== HLA-F (HLA class I histocompatibility antigen, alpha chain F) in Homo sapiens ==

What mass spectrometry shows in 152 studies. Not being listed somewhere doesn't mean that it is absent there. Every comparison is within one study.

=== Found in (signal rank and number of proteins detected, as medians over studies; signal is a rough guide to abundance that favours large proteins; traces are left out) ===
CD8+ CAR-T cells | rank 240 of 6400 (1 study)
jejunal mucosa | rank 860 of 6400 (1 study)
transplanted colon organoids | rank 1100 of 4700 (1 study)
breast tumor | rank 960 of 2900 (3 studies, 440 to 1500)
jejunal enterocytes | rank 1400 of 6200 (1 study)
induced regulatory T cells | rank 1200 of 3500 (1 study)
bile duct | rank 1400 of 4600 (1 study)
monocyte-derived macrophages | rank 1300 of 4300 (5 studies, 1300 to 3600)
CD4+ T cells | rank 1800 of 7700 (3 studies, 160 to 2400)
CD4+CCR6+ T cells | rank 1500 of 5000 (1 study)
regulatory T cells | rank 1300 of 3100 (1 study)
CD3+ T cells | rank 1300 of 3100 (1 study)
CD8+ T cell clones | rank 1300 of 2800 (1 study)
SeAx cells | rank 1400 of 3500 (1 study)
conventional CD4+ T cells | rank 1400 of 3000 (1 study)
T cells | rank 1700 of 4400 (5 studies, 1100 to 2500)
CD4+ CAR-T cells | rank 1800 of 5100 (1 study)
kidney | rank 2200 of 6400 (1 study)
peripheral blood mononuclear cells | rank 2100 of 6100 (4 studies, 2000 to 2900)
lung adenocarcinoma cells | rank 2300 of 7100 (2 studies, 1900 to 2700)
head and neck squamous cell carcinoma tumor | rank 2700 of 9200 (1 study)
astrocytes (Homo sapiens with Severe acute respiratory syndrome coronavirus 2) | rank 2200 of 5600 (1 study)
astrocytes (Homo sapiens with Human immunodeficiency virus 1 with Severe acute respiratory syndrome coronavirus 2) | rank 2200 of 5600 (1 study)
astrocytes | rank 2300 of 5600 (1 study)
mesenchymal stem cells | rank 2500 of 6800 (1 study)
endometrium | rank 1900 of 4000 (1 study)
SU.86.86 cells | rank 2700 of 7900 (1 study)
pericytes (Homo sapiens with Severe acute respiratory syndrome coronavirus 2) | rank 2500 of 6500 (1 study)
NCI-H2030 cells | rank 2500 of 6200 (1 study)
colorectal tumor | rank 2900 of 8000 (2 studies, 840 to 4900)
thoracic aorta | rank 2700 of 6800 (1 study)
activated CD4+ T cells | rank 1900 of 3400 (1 study)
mature monocyte-derived dendritic cells | rank 2000 of 3800 (1 study)
tonsil | rank 2000 of 3600 (2 studies, 1200 to 2800)
pericytes (Homo sapiens with Human immunodeficiency virus 1 with Severe acute respiratory syndrome coronavirus 2) | rank 2800 of 6500 (1 study)
pancreatic cancer cell lines | rank 2000 of 3500 (1 study)
jejunal enteroids | rank 2800 of 6700 (1 study)
subcutaneous adipose tissue | rank 2200 of 3900 (1 study)
CD8+ T cells | rank 1800 of 2600 (1 study)
temporal artery | rank 2300 of 4200 (1 study)
nasal mucosa | rank 2300 of 4000 (1 study)
pericytes | rank 2900 of 6500 (1 study)
colon | rank 2500 of 4600 (2 studies, 1800 to 3100)
neutrophils | rank 2600 of 5000 (1 study)
monocyte-derived mature dendritic cells | rank 2300 of 3900 (1 study)
occipital artery | rank 2400 of 4200 (1 study)
aortic valve | rank 2300 of 3800 (1 study)
bone marrow plasma cells | rank 2300 of 3900 (1 study)
cardiac fibroblasts | rank 2400 of 3900 (1 study)
lung | rank 3300 of 7300 (4 studies, 2300 to 5100)
SK-OV-3 cells | rank 2400 of 3900 (1 study)
iPSC-derived astrocytes | rank 3200 of 6800 (2 studies, 2900 to 3600)
blood neutrophils | rank 2600 of 4300 (5 studies, 1800 to 3000)
melanoma | rank 3400 of 7300 (1 study)
ileum | rank 2400 of 3500 (1 study)
SCC13 cells | rank 2700 of 4400 (1 study)
HaCaT cells | rank 2600 of 3900 (2 studies, 1200 to 4000)
liver | rank 3000 of 4900 (7 studies, 1200 to 4900)
DKFZ-BT66 cells | rank 3300 of 5700 (1 study)
oral squamous cell carcinoma | rank 3000 of 4600 (1 study)
pancreatic stroma | rank 3300 of 5300 (1 study)
N/TERT-1 keratinocytes | rank 3700 of 6900 (1 study)
ovarian tumor | rank 4300 of 8900 (1 study)
lung tumor | rank 3800 of 6800 (2 studies, 3500 to 4000)
pleura | rank 3500 of 5500 (1 study)
THP-1 cells | rank 3300 of 4800 (1 study)
JJN-3 cells | rank 4400 of 8400 (1 study)
KYSE-270 cells | rank 4300 of 8300 (1 study)
HFF-1 cells (Homo sapiens with Human betaherpesvirus 5) | rank 3500 of 5100 (1 study)
memory T cells | rank 3700 of 5500 (1 study)
LP-1 cells | rank 4500 of 8100 (1 study)
naive T cells | rank 3600 of 5400 (1 study)
placenta barrier model | rank 4200 of 7000 (1 study)
skin | rank 3700 of 5400 (1 study)
SD-1 cells | rank 3800 of 5700 (1 study)
HaCaT cells (Homo sapiens with Human alphaherpesvirus 1) | rank 3900 of 5800 (1 study)
NALM-6 cells | rank 4800 of 8100 (1 study)
liver metastasis | rank 4500 of 7000 (1 study)
SK-MEL-28 cells | rank 5600 of 11000 (1 study)
pancreatic neuroendocrine neoplasm | rank 4600 of 7000 (1 study)
SNU-423 cells | rank 4500 of 6600 (1 study)
organotypic epidermis | rank 4600 of 6700 (1 study)
valve interstitial cells | rank 4800 of 7600 (1 study)
mobilized peripheral blood CD34+ cells | rank 5100 of 8300 (1 study)
MDA-MB-468 cells | rank 5900 of 11000 (1 study)
leukemic stem/progenitor cells | rank 5100 of 7800 (1 study)
colon goblet cells | rank 4700 of 6800 (1 study)
metastatic pancreatic ductal adenocarcinoma tumor | rank 4800 of 7000 (1 study)
pancreatic tumor | rank 5400 of 8200 (2 studies, 5000 to 5900)
SW1463 cells | rank 5900 of 8600 (1 study)
HEK293 cells | rank 6800 of 11000 (1 study)

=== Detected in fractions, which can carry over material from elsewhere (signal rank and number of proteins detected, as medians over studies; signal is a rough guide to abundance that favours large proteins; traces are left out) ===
N/TERT keratinocytes, cell surface | rank 200 of 2800 (1 study)
T cells, extracellular vesicles | rank 130 of 560 (1 study)
CD4+ T cells, cell surface | rank 110 of 420 (1 study)
pancreatic cancer cell lines, cell surface | rank 400 of 3600 (1 study)
EBV B lymphoblastoid cells, cell surface | rank 790 of 2700 (1 study)
HEK293T cells, REEP5-positive ER membrane vesicles | rank 920 of 3700 (1 study)

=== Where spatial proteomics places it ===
plasma membrane | U2OS cells

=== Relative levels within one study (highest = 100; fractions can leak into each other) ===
upper aerodigestive tract cancer cell lines 100, pancreas cancer cell lines 38, central nervous system cancer cell lines 35, stomach cancer cell lines 29, down to soft tissue cancer cell lines 6
HCC1187 cells 100, HCC70 cells 96, HCC1569 cells 81, HCC1937 cells 78, down to SK-BR-3 cells 22
SUM149PT cells 100, HCC38 cells 44, MDA-MB-157 cells 31, HCC1143 cells 26, down to CAL-51 cells 17
HCC1937 cells 100, MDA-MB-468 cells 61, MDA-MB-231 cells 49, HCC1599 cells 45, down to HCC2157 cells 25
EBV B lymphoblastoid cells cell surface 100, REH cells cell surface 95, SUP-B15 cells cell surface 70, SEM cells cell surface 62, down to BEL-1 cells cell surface 23
CCRF-SB cells 100, COG-LL-356h cells 95, TALL-104 cells 85, COG-LL-355h cells 73, down to MOLT-14 cells 8
SU.86.86 cells 100, KYSE-270 cells 36
white adipose tissue 100, stromal vascular fraction 69, adipocytes 46
fractions of HEK293T cells: REEP5-positive ER membrane vesicles 100, microsomes 18, whole 9

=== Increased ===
gefitinib (48 h) vs untreated, both with control siRNA — human A431 epidermoid carcinoma cells — 1.5-fold (n=3)
wild-type IFN-beta 10x vs mock — human A549 lung epithelial cells carrying an ISG15-promoter Renilla reporter (AIR cells) — quantified only in WT IFNb 10x (n=3)
IFN-beta deltaS13 1x vs mock — human A549 lung epithelial cells carrying an ISG15-promoter Renilla reporter (AIR cells) — quantified only in dS13 IFNb 1x (n=3)
IFN-beta deltaS13 10x vs mock — human A549 lung epithelial cells carrying an ISG15-promoter Renilla reporter (AIR cells) — quantified only in dS13 IFNb 10x (n=3)
IFN-beta deltaS13 vs wild-type IFN-beta, both at 1x dose — human A549 lung epithelial cells carrying an ISG15-promoter Renilla reporter (AIR cells) — 3.6-fold (n=3)
EBV infection (28 days) vs uninfected — primary B cells isolated from human peripheral blood and cultured — 1.5-fold (n=3)
interferon gamma vs untreated — cultured human brain endothelial cells — quantified only in Brain IFNγ (n=3)
KIF3A knockdown vs control siRNA — human BT-12 atypical teratoid/rhabdoid tumor cells — 2.7-fold (n=4)
ancestral SARS-CoV-2 (3 days) vs UV-inactivated ancestral virus — human Calu-3 lung adenocarcinoma cells — 2.1-fold (n=3)
ancestral SARS-CoV-2 (3 days) vs not infected — human Calu-3 lung adenocarcinoma cells — 2.4-fold (n=3)
alpha variant SARS-CoV-2 (3 days) vs not infected — human Calu-3 lung adenocarcinoma cells — 2.1-fold (n=3)
ancestral SARS-CoV-2 (7 days) vs UV-inactivated ancestral virus — human Calu-3 lung adenocarcinoma cells — 2.4-fold (n=3); this study has 2 more such comparisons
interferon gamma (600 ng/ml, 48 h) vs DMSO vehicle control — colorectal cancer patient-derived organoid cells expanded in culture — 9.3-fold (n=3)
DRESS vs healthy skin — pan-cytokeratin-positive keratinocytes laser-microdissected from FFPE skin biopsies of people — 1.8-fold (n=5)
invasive carcinoma vs FOXJ1-negative epithelium — laser-microdissected epithelial cells from human fallopian tube lesions and high-grade serous carcinoma — 2.5-fold (n=6)
Sendai virus (8 h) vs uninfected — human fibroblast cells — 1.7-fold (n=2)
HSV-1 infection 36 h vs 0 h — human gingival fibroblasts cultured in vitro — 2.9-fold (n=3)
HSV-1 infection 48 h vs 0 h — human gingival fibroblasts cultured in vitro — 4.4-fold (n=3)
HSV-1 infection 72 h vs 0 h — human gingival fibroblasts cultured in vitro — 3.9-fold (n=3)
5 µM FRB44 vs untreated — patient-derived GNS166 glioma stem cells cultured as adherent neural stem cell cultures — quantified only in FRB44 (n=4)
5 µM FRB56 vs untreated — patient-derived GNS166 glioma stem cells cultured as adherent neural stem cell cultures — quantified only in FRB56 (n=4)
HCMV infection (48 h) vs mock, in wild-type cells — human HFF-1 foreskin fibroblasts — 7.9-fold (n=4)
HCMV infection (72 h) vs mock, in ZAP knockout cells — human HFF-1 foreskin fibroblasts — quantified only in KO HCMV 72h (n=4)
IFNγ plus LPS (48 h) vs untreated — macrophages differentiated from human induced pluripotent stem cells — quantified only in M1 IFNγ+LPS (n=3)
IFNγ plus LPS vs IL-4 (48 h) — macrophages differentiated from human induced pluripotent stem cells — quantified only in M1 IFNγ+LPS (n=3)
basal-out suspension culture vs Matrigel culture, both in differentiation medium for 6 days — human jejunal enteroids derived from adult stem cells — 3.5-fold (n=4)
apical-out suspension culture vs Matrigel culture, both in differentiation medium for 6 days — human jejunal enteroids derived from adult stem cells — 3.8-fold (n=4)
pitavastatin (24 h) vs DMSO, in BRAF-inhibitor resistant cells — human K029A melanoma cells — 1.5-fold (n=3)
interferon gamma vs untreated — cultured human kidney endothelial cells — quantified only in Kidney IFNγ (n=3)
hepatocellular carcinoma tumor vs adjacent non-tumorous liver — immune cell-depleted cell pellets (tumor, hepatocyte and stromal cells) from liver tissue of patients with hepatocellular carcinoma — 1.9-fold (n=29)
autoimmune hepatitis vs metabolic dysfunction-associated steatotic liver disease — liver tissue of adults — 1.5-fold (n=15)
interferon gamma vs untreated — cultured human liver endothelial cells — 23-fold (n=3)
doxycycline-induced EWSR1-FLI1 knockdown vs untreated — human MHH-ES-1 Ewing sarcoma cells with doxycycline-inducible EWSR1-FLI1 shRNA — 1.8-fold (n=3)
IFN-γ (24 h) vs no IFN-γ, both with negative control siRNA — human NCI-H1944 lung adenocarcinoma cells — 2.5-fold (n=3)
IFN-γ (48 h) vs no IFN-γ, both with negative control siRNA — human NCI-H1944 lung adenocarcinoma cells — 3.4-fold (n=3)
IFN-γ (24 h) vs no IFN-γ, both with PTP4A1 siRNA — human NCI-H1944 lung adenocarcinoma cells — 2.9-fold (n=3)
IFN-γ (48 h) vs no IFN-γ, both with PTP4A1 siRNA — human NCI-H1944 lung adenocarcinoma cells — 5.3-fold (n=3)
DOT1L inhibitor plus EZH2 inhibitor vs DMSO — human OCI-Ly18 diffuse large B cell lymphoma cells — 2.2-fold (n=4)
500 nM brequinar (7 days) vs DMSO — human PaTu-8902 pancreatic cancer cells — 5.2-fold (n=3)
5 uM brequinar (7 days) vs DMSO — human PaTu-8902 pancreatic cancer cells — 4.2-fold (n=3)
500 nM decitabine vs untreated — human SKOV3-IP1 ovarian cancer cells — quantified only in decitabine (n=3)
IFNγ priming vs no priming, both infected with EPEC-0 for 2 h — human SNU-C5 colorectal cancer cells — 4.3-fold (n=2)
IFNγ priming vs no priming, both infected with EPEC-1 for 2 h — human SNU-C5 colorectal cancer cells — 3.6-fold (n=2)
DOT1L inhibitor plus EZH2 inhibitor vs DMSO — human SU-DHL-6 diffuse large B cell lymphoma cells — 1.7-fold (n=4)
acidic pH 6.4 vs pH 7.4, both in hypoxia — human SW1222 colorectal cancer cells — 3-fold (n=3)
tRNALeu(TAA) transfection vs no tRNA, both with 100 nM camptothecin — human TOV-112D ovarian cancer cells treated with transfection reagent — 10-fold (n=3)
temozolomide for 3 days vs untreated — human U251 glioblastoma cells under continuous temozolomide treatment — 1.5-fold (n=5)
temozolomide for 6 days vs untreated — human U251 glioblastoma cells under continuous temozolomide treatment — 1.8-fold (n=5)
temozolomide for 10 days vs untreated — human U251 glioblastoma cells under continuous temozolomide treatment — 1.6-fold (n=5)
temozolomide for 13 days vs untreated — human U251 glioblastoma cells under continuous temozolomide treatment — 1.6-fold (n=5)

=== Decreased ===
adrenocortical tumour vs normal adrenal tissue — adrenal gland tissue from children — 1.5-fold (n=32)
EBV infection (4 days) vs uninfected — primary B cells isolated from human peripheral blood and cultured — 1.4-fold (n=3)
SARS-CoV-2 infection (24 h) vs mock — human Calu-3 cells — 2.1-fold (n=3)
STBD1 siRNA knockdown vs control siRNA — human clear cell renal cell carcinoma (ccRCC) cell line cells — 2-fold (n=3)
auxin-induced UPF1 depletion (24 h) vs DMSO — human HCT116 cells with auxin-inducible degron-tagged UPF1 — 1.7-fold (n=4)
hypoxia (1% O2, 1 week) vs normoxia (21% O2) — human HEK293 wild-type cells — 1.6-fold (n=3)
miR-34a vs negative control siRNA — human HEK293T cells — 1.4-fold (n=5)
abasic-modified miR-34a vs negative control siRNA — human HEK293T cells — 1.4-fold (n=5)
chronic BRAF-inhibitor resistant vs parental, both DMSO-treated — human K029A melanoma cells — 3.5-fold (n=3)
pitavastatin plus GGPP vs pitavastatin alone, in BRAF-inhibitor resistant cells — human K029A melanoma cells — 1.5-fold (n=3)
PUM2 siRNA vs non-targeting siRNA — human KGN granulosa tumor cells — 1.7-fold (n=3)
dexamethasone plus spironolactone 10 µM vs solvent control — human MM1.S multiple myeloma cells — 2-fold (n=4)
M2a (M-CSF, then IL-4 and IL-13) vs M1 (GM-CSF, then LPS and IFN-γ) — primary human monocyte-derived macrophages differentiated in vitro from blood CD14+ monocytes — quantified only in M1 (n=4)
M2c (M-CSF, then IL-10) vs M1 (GM-CSF, then LPS and IFN-γ) — primary human monocyte-derived macrophages differentiated in vitro from blood CD14+ monocytes — quantified only in M1 (n=4)
KSFM vs MEM culture medium in RWPE-1 cells — human RWPE-1 benign prostate epithelial cells — 2-fold (n=3)
TBXT-inhibiting DARPin D4 vs control DARPin E3_5, both with IGFBP3 knockout — human UM-Chor1 chordoma cells expressing Cas9 — 2.5-fold (n=3)

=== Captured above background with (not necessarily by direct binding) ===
basolateral biotinylated pull-down vs non-biotinylated background — NeutrAvidin pull-downs from polarized human T84 cell monolayers on transwell inserts — 11-fold (n=4)

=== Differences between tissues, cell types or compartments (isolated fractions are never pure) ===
membrane/organelle fraction vs cytosol, resting cells — Homo sapiens CD4+ T cells — 5.3-fold higher (n=3)
microsomes vs cell lysate — human HEK293T cells expressing cleavable epitope-tagged REEP5 — 1.9-fold higher (n=3)
RS4;11 B-ALL cells vs EBV B lymphoblastoid cells — Homo sapiens cell surface — quantified only in EBV B cells (n=3)
whole adipose tissue vs stromal vascular fraction — Homo sapiens — 1.5-fold higher (n=7)

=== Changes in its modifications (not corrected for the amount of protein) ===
N107 N-glycosylation (EndoH-released, HexNAc-marked asparagine) (P30511): EDEM2 siRNA knockdown vs scrambled siRNA control — human A375 melanoma cells stably expressing soluble tyrosinase — 9.6-fold higher (n=4)